Saccharomyces cerevisiae EUG1 (Protein disulfide-isomerase EUG1)

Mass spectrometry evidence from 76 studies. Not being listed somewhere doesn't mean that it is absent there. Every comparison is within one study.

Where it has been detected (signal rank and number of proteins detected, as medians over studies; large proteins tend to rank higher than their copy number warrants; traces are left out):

  cultured cells	#1200 of 3300 (66 studies, middle half 940 to 1600)
  meiotic cells	#1100 of 2600 (1 study)

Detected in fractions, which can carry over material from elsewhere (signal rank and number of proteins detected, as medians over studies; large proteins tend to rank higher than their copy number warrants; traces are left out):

  cultured cells, ER membranes, Rtn1 immunoisolation	#280 of 1600 (1 study)
  cultured cells, nucleus	#420 of 3400 (1 study)
  cultured cells, vacuoles	#430 of 2000 (2 studies, 390 to 470)
  cultured cells, 6,000 g pellet	#850 of 4000 (1 study)
  cultured cells, mitochondria	#730 of 2900 (2 studies, 600 to 860)
  cultured cells, 1,000 g pellet	#1100 of 3900 (1 study)
  cultured cells, 3,000 g pellet	#1100 of 3900 (1 study)

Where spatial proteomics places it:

  endoplasmic reticulum	yeast cells

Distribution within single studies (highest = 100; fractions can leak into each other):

  fractions of cultured cells: ER membranes, Rtn1 immunoisolation 100, whole 9, crude membranes 9, carbonate-washed membranes 5
  fractions of cultured cells: 6,000 g pellet 100, 3,000 g pellet 85, 1,000 g pellet 80, 12,000 g pellet 41, down to 24,000 g pellet 9

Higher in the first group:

  wild-type Saccharomyces cerevisiae cells grown in SCD medium | tunicamycin (4 h) vs untreated | 4.6-fold (n=4)
  wild-type Saccharomyces cerevisiae cells grown in SCD medium | tunicamycin (2 h) vs untreated | 2.1-fold (n=4)
  wild-type Saccharomyces cerevisiae cells grown in SCD medium | tunicamycin (4 h) vs untreated, in rpn4 deletion cells | 2.6-fold (n=4)
  Saccharomyces cerevisiae chemostat cultures at dilution rate 0.2 per hour | nitrogen limitation (C/N 50) vs carbon limitation | 1.4-fold (n=2)
  Saccharomyces cerevisiae cells | 37 °C for 60 min vs 25 °C, wild type | 2.9-fold (n=3)
  Saccharomyces cerevisiae W303-derived yeast cells | atg13 pho81 double deletion vs wild type, both under nitrogen starvation | 1.6-fold (n=3)
  whole-cell homogenate of Saccharomyces cerevisiae (strain SSY122) cells grown in SCD medium | 8 mM DTT (2 h) vs untreated | 3.7-fold (n=3)
  whole-cell homogenate of Saccharomyces cerevisiae (strain SSY122) cells grown in SCD medium | 2 ug/ml tunicamycin (3 h) vs untreated | 4.1-fold (n=3)

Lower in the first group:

  glucose-limited chemostat cultures of Saccharomyces cerevisiae CEN.PK113-7D | two-compartment scale-down system with glucose gradients vs single well-mixed chemostat | 1.7-fold (n=18)